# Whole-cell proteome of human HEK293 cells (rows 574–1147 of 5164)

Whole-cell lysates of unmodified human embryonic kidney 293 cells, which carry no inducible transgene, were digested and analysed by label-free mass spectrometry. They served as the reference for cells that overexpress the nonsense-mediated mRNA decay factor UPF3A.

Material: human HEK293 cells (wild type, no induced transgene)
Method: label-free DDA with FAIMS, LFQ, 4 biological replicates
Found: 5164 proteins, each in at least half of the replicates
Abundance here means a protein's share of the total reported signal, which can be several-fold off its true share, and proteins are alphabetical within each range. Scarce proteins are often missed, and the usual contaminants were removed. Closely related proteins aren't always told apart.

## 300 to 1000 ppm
ACTR1A – Alpha-centractin
ALDH7A1 – Alpha-aminoadipic semialdehyde dehydrogenase
API5 – Apoptosis inhibitor 5
ASNS – Asparagine synthetase [glutamine-hydrolyzing]
ATP11A – Phospholipid-transporting ATPase IH
ATP1B3 – Sodium/potassium-transporting ATPase subunit beta-3
BCLAF1 – Bcl-2-associated transcription factor 1
BLVRB – Flavin reductase (NADPH)
BOLA2 – BolA-like protein 2
CAD – Multifunctional protein CAD
CCAR2 – Cell cycle and apoptosis regulator protein 2
CCDC47 – PAT complex subunit CCDC47
CETN2 – Centrin-2
CPNE3 – Copine-3
CSNK2A1/CSNK2A3 – Casein kinase II subunit alpha
DNAJA2 – DnaJ homolog subfamily A member 2
DNAJC8 – DnaJ homolog subfamily C member 8
EEF1A2 – Elongation factor 1-alpha 2
EIF3C/EIF3CL – Eukaryotic translation initiation factor 3 subunit C
EIF3F – Eukaryotic translation initiation factor 3 subunit F
EIF4A2 – Eukaryotic initiation factor 4A-II
ETF1 – Eukaryotic peptide chain release factor subunit 1
ETFA – Electron transfer flavoprotein subunit alpha, mitochondrial
FABP5 – Fatty acid-binding protein 5
FAM120A – Constitutive coactivator of PPAR-gamma-like protein 1
FLNB – Filamin-B
FXR2 – RNA-binding protein FXR2
GEMIN5 – Gem-associated protein 5
GIT1 – ARF GTPase-activating protein GIT1
GLOD4 – Glyoxalase domain-containing protein 4
GNAS – Guanine nucleotide-binding protein G(s) subunit alpha isoforms short
GPS1 – COP9 signalosome complex subunit 1
HM13 – Signal peptide peptidase
HMGB3 – High mobility group protein B3
IARS1 – Isoleucine--tRNA ligase, cytoplasmic
KARS1 – Lysine--tRNA ligase
LAMP2 – Lysosome-associated membrane glycoprotein 2
LMNA – Prelamin-A/C
LRRC47 – Leucine-rich repeat-containing protein 47
LUC7L3 – Luc7-like protein 3
LYAR – Cell growth-regulating nucleolar protein
MCM5 – DNA replication licensing factor MCM5
MCM6 – DNA replication licensing factor MCM6
MCTS1 – Malignant T-cell-amplified sequence 1
MYDGF – Myeloid-derived growth factor
NIP7 – 60S ribosome subunit biogenesis protein NIP7 homolog
NSUN2 – RNA cytosine C(5)-methyltransferase NSUN2
NUDT5 – ADP-sugar pyrophosphatase
NUMB – Protein numb homolog
PDAP1 – 28 kDa heat- and acid-stable phosphoprotein
PDCD4 – Programmed cell death protein 4
PIN4 – Peptidyl-prolyl cis-trans isomerase NIMA-interacting 4
PNP – Purine nucleoside phosphorylase
PPP5C – Serine/threonine-protein phosphatase 5
PSMA2 – Proteasome subunit alpha type-2
PSMC1 – 26S proteasome regulatory subunit 4
PSMC6 – 26S proteasome regulatory subunit 10B
PSMD1 – 26S proteasome non-ATPase regulatory subunit 1
PSMD2 – 26S proteasome non-ATPase regulatory subunit 2
RAB5C – Ras-related protein Rab-5C
RAB7A – Ras-related protein Rab-7a
RAD23A – UV excision repair protein RAD23 homolog A
RANGAP1 – Ran GTPase-activating protein 1
RARS1 – Arginine--tRNA ligase, cytoplasmic
RB1 – Retinoblastoma-associated protein
RCC1 – Regulator of chromosome condensation
RNPS1 – RNA-binding protein with serine-rich domain 1
RPN2 – Dolichyl-diphosphooligosaccharide--protein glycosyltransferase subunit 2
RTRAF – RNA transcription, translation and transport factor protein
SBDS – Ribosome maturation protein SBDS
SEC13 – Protein SEC13 homolog
SF3B3 – Splicing factor 3B subunit 3
SLC16A1 – Monocarboxylate transporter 1
SNRNP200 – U5 small nuclear ribonucleoprotein 200 kDa helicase
SNRPA1 – U2 small nuclear ribonucleoprotein A'
SNRPB2 – U2 small nuclear ribonucleoprotein B''
SULT1A1/SULT1A2 – Sulfotransferase 1A1
TATDN1 – Deoxyribonuclease TATDN1
TIMM50 – Mitochondrial import inner membrane translocase subunit TIM50
TNPO1 – Transportin-1
TOP2A – DNA topoisomerase 2-alpha
UBAP2L – Ubiquitin-associated protein 2-like
UBE2M – NEDD8-conjugating enzyme Ubc12
USP5 – Ubiquitin carboxyl-terminal hydrolase 5
VDAC3 – Non-selective voltage-gated ion channel VDAC3
XPO1 – Exportin-1

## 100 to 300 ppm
AAR2 – Protein AAR2 homolog
ABCB6 – ATP-binding cassette sub-family B member 6
ABCE1 – ATP-binding cassette sub-family E member 1
ABCF1 – ATP-binding cassette sub-family F member 1
ABCF2 – ATP-binding cassette sub-family F member 2
ACAA2 – 3-ketoacyl-CoA thiolase, mitochondrial
ACADM – Medium-chain specific acyl-CoA dehydrogenase, mitochondrial
ACIN1 – Apoptotic chromatin condensation inducer in the nucleus
ACOT13 – Acyl-coenzyme A thioesterase 13
ACTL6A – Actin-like protein 6A
ACTN1 – Alpha-actinin-1
ACTR2 – Actin-related protein 2
ACTR3 – Actin-related protein 3
ADAR – Double-stranded RNA-specific adenosine deaminase
AGK – Acylglycerol kinase, mitochondrial
AHNAK – Neuroblast differentiation-associated protein AHNAK
AIMP1 – Aminoacyl tRNA synthase complex-interacting multifunctional protein 1
AK1 – Adenylate kinase isoenzyme 1
AKR1A1 – Aldo-keto reductase family 1 member A1
ALDH2 – Aldehyde dehydrogenase, mitochondrial
ALDOC – Fructose-bisphosphate aldolase C
ANXA11 – Annexin A11
ANXA7 – Annexin A7
AP1B1 – AP-1 complex subunit beta-1
AP2B1 – AP-2 complex subunit beta
APMAP – Adipocyte plasma membrane-associated protein
APRT – Adenine phosphoribosyltransferase
ARF4 – ADP-ribosylation factor 4
ARF5 – ADP-ribosylation factor 5
ARFGAP1 – ADP-ribosylation factor GTPase-activating protein 1
ARL8B – ADP-ribosylation factor-like protein 8B
ARPC1A – Actin-related protein 2/3 complex subunit 1A
ARPC4 – Actin-related protein 2/3 complex subunit 4
ASL – Argininosuccinate lyase
ATE1 – Arginyl-tRNA--protein transferase 1
ATP5F1D – ATP synthase F(1) complex subunit delta, mitochondrial
ATP5PO – ATP synthase peripheral stalk subunit OSCP, mitochondrial
ATP6V1A – V-type proton ATPase catalytic subunit A
ATP6V1B2 – V-type proton ATPase subunit B, brain isoform
ATXN10 – Ataxin-10
ATXN2L – Ataxin-2-like protein
BAG2 – BAG family molecular chaperone regulator 2
BAG6 – Large proline-rich protein BAG6
BASP1 – Brain acid soluble protein 1
BCAT2 – Branched-chain-amino-acid aminotransferase, mitochondrial
BCCIP – BRCA2 and CDKN1A-interacting protein
BLMH – Bleomycin hydrolase
BLVRA – Biliverdin reductase A
BPNT1 – 3'(2'),5'-bisphosphate nucleotidase 1
BRD2 – Bromodomain-containing protein 2
BRD3 – Bromodomain-containing protein 3
BYSL – Bystin
BZW1 – eIF5-mimic protein 2
C19orf53 – Leydig cell tumor 10 kDa protein homolog
CA2 – Carbonic anhydrase 2
CADM1 – Cell adhesion molecule 1
CALM3/CALM2/CALM1 – Calmodulin-3
CAMSAP3 – Calmodulin-regulated spectrin-associated protein 3
CAPN1 – Calpain-1 catalytic subunit
CAPZA2 – F-actin-capping protein subunit alpha-2
CAPZB – F-actin-capping protein subunit beta
CBR3 – Carbonyl reductase [NADPH] 3
CBS – Cystathionine beta-synthase
CBX1 – Chromobox protein homolog 1
CCDC124 – Coiled-coil domain-containing protein 124
CCNB1 – G2/mitotic-specific cyclin-B1
CD59 – CD59 glycoprotein
CD81 – CD81 antigen
CDC5L – Cell division cycle 5-like protein
CDC7 – Cell division cycle 7-related protein kinase
CDIPT – CDP-diacylglycerol--inositol 3-phosphatidyltransferase
CDK2 – Cyclin-dependent kinase 2
CDK4 – Cyclin-dependent kinase 4
CDK7 – Cyclin-dependent kinase 7
CENPV – Centromere protein V
CERS2 – Ceramide synthase 2
CHD4 – Chromodomain-helicase-DNA-binding protein 4
CHERP – Calcium homeostasis endoplasmic reticulum protein
CHLSN – Protein cholesin
CHML – Rab proteins geranylgeranyltransferase component A 2
CHMP1B – Charged multivesicular body protein 1b
CHMP4B – Charged multivesicular body protein 4b
CHORDC1 – Cysteine and histidine-rich domain-containing protein 1
CIAPIN1 – Anamorsin
CKMT1A – Creatine kinase U-type, mitochondrial
CLIC4 – Chloride intracellular channel protein 4
CLINT1 – Clathrin interactor 1
CLUH – Clustered mitochondria protein homolog
CMBL – Carboxymethylenebutenolidase homolog
CMPK1 – UMP-CMP kinase
CNDP2 – Cytosolic non-specific dipeptidase
CNN3 – Calponin-3
CNP – 2',3'-cyclic-nucleotide 3'-phosphodiesterase
CNPY2 – Protein canopy homolog 2
CNTN1 – Contactin-1
COPB2 – Coatomer subunit beta'
COPS2 – COP9 signalosome complex subunit 2
COPS3 – COP9 signalosome complex subunit 3
COPS4 – COP9 signalosome complex subunit 4
COPS5 – COP9 signalosome complex subunit 5
COPS6 – COP9 signalosome complex subunit 6
COTL1 – Coactosin-like protein
CPNE1 – Copine-1
CPSF6 – Cleavage and polyadenylation specificity factor subunit 6
CRKL – Crk-like protein
CROCC – Rootletin
CSDE1 – Cold shock domain-containing protein E1
CSK – Tyrosine-protein kinase CSK
CZIB – CXXC motif containing zinc binding protein
DARS2 – Aspartate--tRNA ligase, mitochondrial
DCTN1 – Dynactin subunit 1
DCXR – L-xylulose reductase
DDX10 – Probable ATP-dependent RNA helicase DDX10
DDX18 – ATP-dependent RNA helicase DDX18
DDX23 – Probable ATP-dependent RNA helicase DDX23
DDX39A – ATP-dependent RNA helicase DDX39A
DDX46 – Probable ATP-dependent RNA helicase DDX46
DDX54 – ATP-dependent RNA helicase DDX54
DHFR – Dihydrofolate reductase
DIAPH1 – Protein diaphanous homolog 1
DICER1 – Endoribonuclease Dicer
DIS3 – Exosome complex exonuclease RRP44
DLAT – Dihydrolipoyllysine-residue acetyltransferase component of pyruvate dehydrogenase complex, mitochondrial
DLST – Dihydrolipoyllysine-residue succinyltransferase component of 2-oxoglutarate dehydrogenase complex, mitochondrial
DNAJB11 – DnaJ homolog subfamily B member 11
DNAJC7 – DnaJ homolog subfamily C member 7
DNM1L – Dynamin-1-like protein
DNMT1 – DNA (cytosine-5)-methyltransferase 1
DOCK7 – Dedicator of cytokinesis protein 7
DPYSL3 – Dihydropyrimidinase-related protein 3
DSP – Desmoplakin
DUT – Deoxyuridine 5'-triphosphate nucleotidohydrolase, mitochondrial
DYNC1I2 – Cytoplasmic dynein 1 intermediate chain 2
DYNC1LI1 – Cytoplasmic dynein 1 light intermediate chain 1
EBNA1BP2 – Probable rRNA-processing protein EBP2
ECH1 – Delta(3,5)-Delta(2,4)-dienoyl-CoA isomerase, mitochondrial
ECI2 – Enoyl-CoA delta isomerase 2
EIF1AX/EIF1AY – Eukaryotic translation initiation factor 1A, X-chromosomal
EIF2B1 – Translation initiation factor eIF2B subunit alpha
EIF2B2 – Translation initiation factor eIF2B subunit beta
EIF2B3 – Translation initiation factor eIF2B subunit gamma
EIF3D – Eukaryotic translation initiation factor 3 subunit D
EIF3J – Eukaryotic translation initiation factor 3 subunit J
EIF3K – Eukaryotic translation initiation factor 3 subunit K
EIF3L – Eukaryotic translation initiation factor 3 subunit L
EIF5 – Eukaryotic translation initiation factor 5
EIF5B – Eukaryotic translation initiation factor 5B
ELAC2 – Zinc phosphodiesterase ELAC protein 2
ELOB – Elongin-B
ELOC – Elongin-C
ENOPH1 – Enolase-phosphatase E1
EPHX1 – Epoxide hydrolase 1
ERO1A – ERO1-like protein alpha
ERP44 – Endoplasmic reticulum resident protein 44
ESYT1 – Extended synaptotagmin-1
FAM50A – Protein FAM50A
FAM98A – Protein FAM98A
FAM98B – Protein FAM98B
FARSB – Phenylalanine--tRNA ligase beta subunit
FBLL1 – RNA 2'-O-methyltransferase FBLL1
FBXO30 – F-box only protein 30
FH – Fumarate hydratase, mitochondrial
FHL1 – Four and a half LIM domains protein 1
FKBP1A – Peptidyl-prolyl cis-trans isomerase FKBP1A
FKBP5 – Peptidyl-prolyl cis-trans isomerase FKBP5
FKBP8 – Peptidyl-prolyl cis-trans isomerase FKBP8
FLOT1 – Flotillin-1
FOXK1 – Forkhead box protein K1
FTSJ3 – pre-rRNA 2'-O-ribose RNA methyltransferase FTSJ3
G6PD – Glucose-6-phosphate 1-dehydrogenase
GARS1 – Glycine--tRNA ligase
GCN1 – Stalled ribosome sensor GCN1
GDI1 – Rab GDP dissociation inhibitor alpha
GGH – Gamma-glutamyl hydrolase
GK/GK3 – Glycerol kinase
GLUD1/GLUD2 – Glutamate dehydrogenase 1, mitochondrial
GLUL – Glutamine synthetase
GMPS – GMP synthase [glutamine-hydrolyzing]
GNAI2 – Guanine nucleotide-binding protein G(i) subunit alpha-2
GNAI3 – Guanine nucleotide-binding protein G(i) subunit alpha-3
GNB1 – Guanine nucleotide-binding protein G(I)/G(S)/G(T) subunit beta-1
GNL3 – Guanine nucleotide-binding protein-like 3
GORASP2 – Golgi reassembly-stacking protein 2
GRPEL1 – GrpE protein homolog 1, mitochondrial
GTF2I – General transcription factor II-I
GTPBP4 – GTP-binding protein 4
GYG1 – Glycogenin-1
GYS1 – Glycogen [starch] synthase, muscle
H1-10 – Histone H1.10
HADH – Hydroxyacyl-coenzyme A dehydrogenase, mitochondrial
HADHA – Trifunctional enzyme subunit alpha, mitochondrial
HADHB – Trifunctional enzyme subunit beta, mitochondrial
HDAC1 – Histone deacetylase 1
HDLBP – Vigilin
HECTD1 – E3 ubiquitin-protein ligase HECTD1
HINT1 – Adenosine 5'-monophosphoramidase HINT1
HK1 – Hexokinase-1
HLA-A – HLA class I histocompatibility antigen, A alpha chain
HMGN1 – Non-histone chromosomal protein HMG-14
HNRNPDL – Heterogeneous nuclear ribonucleoprotein D-like
HNRNPUL2 – Heterogeneous nuclear ribonucleoprotein U-like protein 2
HSD17B12 – Very-long-chain 3-oxoacyl-CoA reductase
HSD17B4 – Peroxisomal multifunctional enzyme type 2
HSPA14 – Heat shock 70 kDa protein 14
HSPE1 – 10 kDa heat shock protein, mitochondrial
HUWE1 – E3 ubiquitin-protein ligase HUWE1
HYOU1 – Hypoxia up-regulated protein 1
IDE – Insulin-degrading enzyme
IDH3A – Isocitrate dehydrogenase [NAD] subunit alpha, mitochondrial
IDH3B – Isocitrate dehydrogenase [NAD] subunit beta, mitochondrial
IGF2BP2 – Insulin-like growth factor 2 mRNA-binding protein 2
IGF2BP3 – Insulin-like growth factor 2 mRNA-binding protein 3
IK – Protein Red
IMMT – MICOS complex subunit MIC60
IPO4 – Importin-4
IQGAP2 – Ras GTPase-activating-like protein IQGAP2
ISYNA1 – Inositol-3-phosphate synthase 1
ITGB1 – Integrin beta-1
IVD – Isovaleryl-CoA dehydrogenase, mitochondrial
KCTD12 – BTB/POZ domain-containing protein KCTD12
KDELR1 – ER lumen protein-retaining receptor 1
KIF1A – Kinesin-like protein KIF1A
KIF5B – Kinesin-1 heavy chain
KIFBP – KIF-binding protein
KPNA3 – Importin subunit alpha-4
KPNA4 – Importin subunit alpha-3
KRT19 – Keratin, type I cytoskeletal 19
KTN1 – Kinectin
LAMP1 – Lysosome-associated membrane glycoprotein 1
LARP1 – La-related protein 1
LARS1 – Leucine--tRNA ligase, cytoplasmic
LASP1 – LIM and SH3 domain protein 1
LCP1 – Plastin-2
LETM1 – Mitochondrial proton/calcium exchanger protein
LMAN1 – Protein ERGIC-53
LMAN2 – Vesicular integral-membrane protein VIP36
LMNB2 – Lamin-B2
LRRC40 – Leucine-rich repeat-containing protein 40
LSM14A – Protein LSM14 homolog A
LSM8 – U6 snRNA-associated Sm-like protein LSm8
MACROH2A2 – Core histone macro-H2A.2
MAD2L1 – Mitotic spindle assembly checkpoint protein MAD2A
MAP1LC3B2/MAP1LC3B/MAP1LC3A – Microtubule-associated protein 1 light chain 3 beta 2
MAP2K1 – Dual specificity mitogen-activated protein kinase kinase 1
MAPK1 – Mitogen-activated protein kinase 1
MCM2 – DNA replication licensing factor MCM2
MCM3 – DNA replication licensing factor MCM3
MCM7 – DNA replication licensing factor MCM7
ME2 – NAD-dependent malic enzyme, mitochondrial
MESD – LRP chaperone MESD
MKI67 – Proliferation marker protein Ki-67
MPI – Mannose-6-phosphate isomerase
MPST – 3-mercaptopyruvate sulfurtransferase
MRPL57 – Large ribosomal subunit protein mL63
MRPL9 – Large ribosomal subunit protein bL9m
MRTO4 – mRNA turnover protein 4 homolog
MSH2 – DNA mismatch repair protein Msh2
MSN – Moesin
MTA2 – Metastasis-associated protein MTA2
MTHFD1L – Monofunctional C1-tetrahydrofolate synthase, mitochondrial
MTREX – Exosome RNA helicase MTR4
MYG1 – MYG1 exonuclease
MYH14 – Myosin-14
MYL12A/MYL12B/MYL9 – Myosin regulatory light chain 12A
MYO5A – Unconventional myosin-Va
NAA10 – N-alpha-acetyltransferase 10
NAA15 – N-alpha-acetyltransferase 15, NatA auxiliary subunit
NAA50 – N-alpha-acetyltransferase 50
NANS – N-acetylneuraminate-9-phosphate synthase
NAP1L4 – Nucleosome assembly protein 1-like 4
NCBP1 – Nuclear cap-binding protein subunit 1
NDUFS1 – NADH-ubiquinone oxidoreductase 75 kDa subunit, mitochondrial
NMT1 – Glycylpeptide N-tetradecanoyltransferase 1
NNT – NAD(P) transhydrogenase, mitochondrial
NOB1 – RNA-binding protein NOB1
NOP2 – 28S rRNA (cytosine(4447)-C(5))-methyltransferase
NOP56 – Nucleolar protein 56
NOP58 – Nucleolar protein 58
NOSIP – Nitric oxide synthase-interacting protein
NPM3 – Nucleoplasmin-3
NSFL1C – NSFL1 cofactor p47
NUF2 – Kinetochore protein Nuf2
NUP155 – Nuclear pore complex protein Nup155
NUP205 – Nuclear pore complex protein Nup205
NUP210 – Nuclear pore membrane glycoprotein 210
NUP88 – Nuclear pore complex protein Nup88
NUP93 – Nuclear pore complex protein Nup93
OTUB1 – Ubiquitin thioesterase OTUB1
PAFAH1B1 – Platelet-activating factor acetylhydrolase IB subunit beta
PAFAH1B2 – Platelet-activating factor acetylhydrolase IB subunit alpha2
PAK2 – Serine/threonine-protein kinase PAK 2
PDCD5 – Programmed cell death protein 5
PDHA1 – Pyruvate dehydrogenase E1 component subunit alpha, somatic form, mitochondrial
PDHB – Pyruvate dehydrogenase E1 component subunit beta, mitochondrial
PDK3 – [Pyruvate dehydrogenase (acetyl-transferring)] kinase isozyme 3, mitochondrial
PES1 – Pescadillo homolog
PFKL – ATP-dependent 6-phosphofructokinase, liver type
PFN2 – Profilin-2
PGGT1B – Geranylgeranyl transferase type-1 subunit beta
PHF5A – PHD finger-like domain-containing protein 5A
PI4K2A – Phosphatidylinositol 4-kinase type 2-alpha
PITPNA – Phosphatidylinositol transfer protein alpha isoform
PLK1 – Serine/threonine-protein kinase PLK1
PLOD1 – Procollagen-lysine,2-oxoglutarate 5-dioxygenase 1
PMPCA – Mitochondrial-processing peptidase subunit alpha
PMPCB – Mitochondrial-processing peptidase subunit beta
PNN – Pinin
POFUT1 – GDP-fucose protein O-fucosyltransferase 1
POLR2E – DNA-directed RNA polymerases I, II, and III subunit RPABC1
POLR2H – DNA-directed RNA polymerases I, II, and III subunit RPABC3
PPAN – Suppressor of SWI4 1 homolog
PPM1G – Protein phosphatase 1G
PPP1CC – Serine/threonine-protein phosphatase PP1-gamma catalytic subunit
PPP2R2A – Serine/threonine-protein phosphatase 2A 55 kDa regulatory subunit B alpha isoform
PPP2R5D – Serine/threonine-protein phosphatase 2A 56 kDa regulatory subunit delta isoform
PRKAB1 – 5'-AMP-activated protein kinase subunit beta-1
PRPF40A – Pre-mRNA-processing factor 40 homolog A
PRPS2 – Ribose-phosphate pyrophosphokinase 2
PRPSAP2 – Phosphoribosyl pyrophosphate synthase-associated protein 2
PSAP – Prosaposin
PSMB2 – Proteasome subunit beta type-2
PSMB7 – Proteasome subunit beta type-7
PSMC2 – 26S proteasome regulatory subunit 7
PSMC3 – 26S proteasome regulatory subunit 6A
PSMC4 – 26S proteasome regulatory subunit 6B
PSMC5 – 26S proteasome regulatory subunit 8
PSMD11 – 26S proteasome non-ATPase regulatory subunit 11
PSMD12 – 26S proteasome non-ATPase regulatory subunit 12
PSMD13 – 26S proteasome non-ATPase regulatory subunit 13
PSMD14 – 26S proteasome non-ATPase regulatory subunit 14
PSMD3 – 26S proteasome non-ATPase regulatory subunit 3
PSMD4 – 26S proteasome non-ATPase regulatory subunit 4
PSMD6 – 26S proteasome non-ATPase regulatory subunit 6
PSMD7 – 26S proteasome non-ATPase regulatory subunit 7
PSMD8 – 26S proteasome non-ATPase regulatory subunit 8
PSPC1 – Paraspeckle component 1
PSPH – Phosphoserine phosphatase
PTPA – Serine/threonine-protein phosphatase 2A activator
PTPN1 – Tyrosine-protein phosphatase non-receptor type 1
PTPN11 – Tyrosine-protein phosphatase non-receptor type 11
PYCR2 – Pyrroline-5-carboxylate reductase 2
PYGB – Glycogen phosphorylase, brain form
QARS1 – Glutamine--tRNA ligase
RAB10 – Ras-related protein Rab-10
RAB14 – Ras-related protein Rab-14
RAB1B – Ras-related protein Rab-1B
RAB4A – Ras-related protein Rab-4A
RAD23B – UV excision repair protein RAD23 homolog B
RAD50 – DNA repair protein RAD50
RAD51 – DNA repair protein RAD51 homolog 1
RALY – RNA-binding protein Raly
RBBP6 – E3 ubiquitin-protein ligase RBBP6
RBM14 – RNA-binding protein 14
RBM28 – RNA-binding protein 28
RBM39 – RNA-binding protein 39
RBM4/RBM4B – RNA-binding protein 4
RDX – Radixin
RECQL – ATP-dependent DNA helicase Q1
RFC1 – Replication factor C subunit 1
RFC3 – Replication factor C subunit 3
RLIG1 – RNA ligase 1
RNH1 – Ribonuclease inhibitor
RNPEP – Aminopeptidase B
RO60 – RNA-binding protein RO60
RPF2 – Ribosome production factor 2 homolog
RPL37A – Large ribosomal subunit protein eL43
RPL7L1 – Ribosomal protein uL30-like
RPLP2 – Large ribosomal subunit protein P2
RPS6KA3 – Ribosomal protein S6 kinase alpha-3
RRM1 – Ribonucleoside-diphosphate reductase large subunit
RRP12 – RRP12-like protein
RRP1B – Ribosomal RNA processing protein 1 homolog B
RRS1 – Ribosome biogenesis regulatory protein homolog
RTF1 – RNA polymerase-associated protein RTF1 homolog
SACM1L – Phosphatidylinositol-3-phosphatase SAC1
SAP18 – Histone deacetylase complex subunit SAP18
SAR1A – Small COPII coat GTPase SAR1A
SARS1 – Serine--tRNA ligase, cytoplasmic
SARS2 – Serine--tRNA ligase, mitochondrial
SCO1 – Protein SCO1 homolog, mitochondrial
SDHA – Succinate dehydrogenase [ubiquinone] flavoprotein subunit, mitochondrial
SDHB – Succinate dehydrogenase [ubiquinone] iron-sulfur subunit, mitochondrial
SEC61A1 – Protein transport protein Sec61 subunit alpha isoform 1
SEPTIN11 – Septin-11
SEPTIN2 – Septin-2
SEPTIN7 – Septin-7
SEPTIN9 – Septin-9
SERPINB6 – Serpin B6
SF1 – Splicing factor 1
SF3A3 – Splicing factor 3A subunit 3
SGTA – Small glutamine-rich tetratricopeptide repeat-containing protein alpha
SH3GL1 – Endophilin-A2
SLC25A1 – Tricarboxylate transport protein, mitochondrial
SLC25A11 – Mitochondrial 2-oxoglutarate/malate carrier protein
SLC25A4 – ADP/ATP translocase 1
SLC25A5 – ADP/ATP translocase 2
SMARCA5 – SWI/SNF-related matrix-associated actin-dependent regulator of chromatin subfamily A member 5
SMC1A – Structural maintenance of chromosomes protein 1A
SMC2 – Structural maintenance of chromosomes protein 2
SMC4 – Structural maintenance of chromosomes protein 4
SMS – Spermine synthase
SMU1 – WD40 repeat-containing protein SMU1
SNRPF – Small nuclear ribonucleoprotein F
SNX9 – Sorting nexin-9
SPTAN1 – Spectrin alpha chain, non-erythrocytic 1
SPTBN1 – Spectrin beta chain, non-erythrocytic 1
SRCAP – Helicase SRCAP
SRP54 – Signal recognition particle subunit SRP54
SRPK1 – SRSF protein kinase 1
SRRT – Serrate RNA effector molecule homolog
SRSF10 – Serine/arginine-rich splicing factor 10
SRSF5 – Serine/arginine-rich splicing factor 5
SSR1 – Translocon-associated protein subunit alpha
SSR4 – Translocon-associated protein subunit delta
STOML2 – Stomatin-like protein 2, mitochondrial
STUB1 – E3 ubiquitin-protein ligase CHIP
SUCLA2 – Succinate--CoA ligase [ADP-forming] subunit beta, mitochondrial
SUGT1 – Protein SGT1 homolog
SUMO1 – Small ubiquitin-related modifier 1
SUPT5H – Transcription elongation factor SPT5
SURF4 – Surfeit locus protein 4
SYNE2 – Nesprin-2
TARDBP – TAR DNA-binding protein 43
TBCD – Tubulin-specific chaperone D
TBCE – Tubulin-specific chaperone E
TECR – Very-long-chain enoyl-CoA reductase
TES – Testin
TFAM – Transcription factor A, mitochondrial
TFG – Protein TFG
TIMM44 – Mitochondrial import inner membrane translocase subunit TIM44
TIPRL – TIP41-like protein
TM9SF4 – Transmembrane 9 superfamily member 4
TMED10 – Transmembrane emp24 domain-containing protein 10
TMED2 – Transmembrane emp24 domain-containing protein 2
TMED9 – Transmembrane emp24 domain-containing protein 9
TMEM109 – Voltage-gated monoatomic cation channel TMEM109
TOMM40 – Mitochondrial import receptor subunit TOM40 homolog
TOP1 – DNA topoisomerase 1
TP53 – Cellular tumor antigen p53
TPD52L2 – Tumor protein D54
TRIP13 – Pachytene checkpoint protein 2 homolog
TSFM – Elongation factor Ts, mitochondrial
TSN – Translin
TTLL12 – Tubulin--tyrosine ligase-like protein 12
TUBA1C – Tubulin alpha-1C chain
TUBB6 – Tubulin beta-6 chain
TUBG1/TUBG2 – Tubulin gamma-1 chain
TXLNA – Alpha-taxilin
TXNDC17 – Thioredoxin domain-containing protein 17
TXNL1 – Thioredoxin-like protein 1
TXNRD1 – Thioredoxin reductase 1, cytoplasmic
TYMS – Thymidylate synthase
U2SURP – U2 snRNP-associated SURP motif-containing protein
UBA3 – NEDD8-activating enzyme E1 catalytic subunit
UBE2L3/UBE2L5 – Ubiquitin-conjugating enzyme E2 L3
UBE2N/UBE2NL – Ubiquitin-conjugating enzyme E2 N
UBE4B – Ubiquitin conjugation factor E4 B
UBXN1 – UBX domain-containing protein 1
UCK2 – Uridine-cytidine kinase 2
UHRF1 – E3 ubiquitin-protein ligase UHRF1
UNC45A – Protein unc-45 homolog A
UPF1 – Regulator of nonsense transcripts 1
UQCRFS1/UQCRFS1P1 – Cytochrome b-c1 complex subunit Rieske, mitochondrial
UROD – Uroporphyrinogen decarboxylase
USP7 – Ubiquitin carboxyl-terminal hydrolase 7
VAPA – Vesicle-associated membrane protein-associated protein A
VAPB – Vesicle-associated membrane protein-associated protein B/C
VAT1 – Synaptic vesicle membrane protein VAT-1 homolog
VAV2 – Guanine nucleotide exchange factor VAV2
VBP1 – Prefoldin subunit 3
VPS26A – Vacuolar protein sorting-associated protein 26A
VPS29 – Vacuolar protein sorting-associated protein 29
VPS35 – Vacuolar protein sorting-associated protein 35
VRK1 – Serine/threonine-protein kinase VRK1
WBP11 – WW domain-binding protein 11
WDR11 – WD repeat-containing protein 11
WDR18 – WD repeat-containing protein 18
WDR36 – WD repeat-containing protein 36
WDR43 – WD repeat-containing protein 43
WDR82 – WD repeat-containing protein 82
XPO5 – Exportin-5
XRN2 – 5'-3' exoribonuclease 2
YTHDF2 – YTH domain-containing family protein 2
YWHAH – 14-3-3 protein eta
YY1/YY2 – Transcriptional repressor protein YY1
ZC3H15 – Zinc finger CCCH domain-containing protein 15
ZMPSTE24 – CAAX prenyl protease 1 homolog
ZNF638 – Zinc finger protein 638